Title: Tc00.1047053509237.10 Mevalonate kinase in Trypanosoma cruzi

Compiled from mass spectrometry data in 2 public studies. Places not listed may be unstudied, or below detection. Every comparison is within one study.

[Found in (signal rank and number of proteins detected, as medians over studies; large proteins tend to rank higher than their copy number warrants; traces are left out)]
- cultured cells [#350 of 1900 (1 study)]
- cultured cells [#530 of 1900 (1 study)]
- epimastigotes [#1200 of 7500 (1 study)]
- amastigotes [#2500 of 4700 (1 study)]
- trypomastigotes [#2300 of 3400 (1 study)]